Fhip1a, FHF complex subunit HOOK-interacting protein 1A, Mus musculus

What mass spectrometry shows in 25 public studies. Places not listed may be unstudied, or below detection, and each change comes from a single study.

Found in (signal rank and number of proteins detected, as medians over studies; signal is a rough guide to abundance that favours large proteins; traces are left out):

- late 1-cell embryo: rank 900 of 5200 (2 studies, 830 to 980)
- late 2-cell embryo: rank 920 of 5200 (2 studies, 840 to 1000)
- MII oocytes: rank 1000 of 5200 (3 studies, 820 to 1400)
- germinal vesicle oocytes: rank 1100 of 3800 (2 studies, 1000 to 1100)
- full-grown oocytes: rank 1300 of 3800 (2 studies, 1100 to 1500)
- oocytes: rank 1700 of 3600 (4 studies, 940 to 3500)
- 2-cell embryo: rank 1500 of 2200 (1 study)
- oocytes and preimplantation embryos: rank 1700 of 2600 (1 study)
- mini-oocytes: rank 2600 of 6000 (1 study)
- 1-cell embryo: rank 1700 of 2500 (1 study)
- skeletal muscle: rank 2000 of 3200 (1 study)
- heart left ventricle: rank 2900 of 5100 (1 study)
- diaphragm: rank 3400 of 6100 (1 study)
- retina: rank 4700 of 7300 (1 study)
- pancreas: rank 4800 of 7400 (2 studies, 4300 to 5300)
- lung fibroblasts: rank 4800 of 7100 (1 study)
- kidney glomerulus: rank 6100 of 8800 (1 study)
- glomeruli: rank 6600 of 9700 (1 study)

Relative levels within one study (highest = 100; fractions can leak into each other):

- 4-cell embryo 100, late 1-cell embryo 99, late 2-cell embryo 99, MII oocytes 98, down to blastocyst 18

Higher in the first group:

- Myc knockout vs control — splenic follicular B cells from mice, sorted and activated in culture with anti-IgM and IL-4 for 24 h — 2.3-fold (n=3)
- Alpk3 W1538X mutant (control AAV9) vs wild type — hearts of adult C57BL/6J mice — 1.6-fold (n=5)
- 32 °C vs 37 °C, both in 350 mOsm/l medium — quiescent primary lung fibroblasts from mice, grown to confluence in culture — 1.3-fold (n=2)
- postnatal day 10 vs day 5 — oocytes isolated from mouse ovaries — 1.5-fold (n=6)
- postnatal day 15 vs day 10 — oocytes isolated from mouse ovaries — 2.4-fold (n=6)

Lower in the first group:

- blastocyst vs full-grown oocyte — blastocysts from C57BL/6J female x PWK/PhJ male mice, cultured in vitro from 8-cell embryos vs full-grown oocytes of C57BL/6J female mice — quantified only in Full-grown oocyte (n=2)
- CRM12 C. rodentium-attached cells (6 dpi) vs uninfected — EpCAM+ colonic epithelial cells sorted from distal colon of C57BL/6 mice — 1.4-fold (n=3)
- heterozygous Chchd10 mutant knock-in vs wild type — heart tissue of mice — 1.7-fold (n=4)
- 4F mini-oocytes (day 21) vs in vivo fully grown oocytes — oocyte-like cells (mini-oocytes) induced in culture from mouse embryonic stem cells vs fully grown oocytes collected from ovaries of mice — 2.2-fold (n=3)
- 8F mini-oocytes (day 21) vs in vivo fully grown oocytes — oocyte-like cells (mini-oocytes) induced in culture from mouse embryonic stem cells vs fully grown oocytes collected from ovaries of mice — 2.3-fold (n=3)
- cerulein-induced acute pancreatitis vs sham — pancreas of mice — 1.6-fold (n=6)

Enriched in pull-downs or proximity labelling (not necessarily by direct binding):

- neurofascin-155-TurboID proximity labelling vs no-TurboID control — streptavidin pull-downs from sternocleidomastoid muscle of biotin-injected mice — quantified only in Nfasc-TurboID (n=2)